== Os06g0608700, Fructose-bisphosphate aldolase, Oryza sativa [Q69V57] ==

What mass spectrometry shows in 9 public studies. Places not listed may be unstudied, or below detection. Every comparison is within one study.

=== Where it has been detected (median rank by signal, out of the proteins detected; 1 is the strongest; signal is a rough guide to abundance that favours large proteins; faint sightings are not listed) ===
- leaf [no. 58 of 6800 (6 studies, 25 to 150)]
- seedling [no. 61 of 4200 (1 study)]
- leaf (Oryza sativa with Schizotetranychus oryzae) [no. 77 of 510 (1 study)]
- shoot [no. 370 of 4300 (1 study)]
- shoot (Oryza sativa with Rhizoctonia solani) [no. 390 of 4300 (1 study)]
- seed [no. 1700 of 6000 (1 study)]

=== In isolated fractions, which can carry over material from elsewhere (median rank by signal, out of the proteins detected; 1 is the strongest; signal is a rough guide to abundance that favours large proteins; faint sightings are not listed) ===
- chloroplasts, membranes [no. 94 of 440 (1 study)]
- shoot, extracellular vesicles [no. 410 of 3900 (1 study)]
- shoot, extracellular vesicles (Oryza sativa with Rhizoctonia solani) [no. 490 of 3300 (1 study)]

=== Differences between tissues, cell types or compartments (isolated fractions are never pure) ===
- seed vs leaf — Oryza sativa — 11-fold lower (n=3)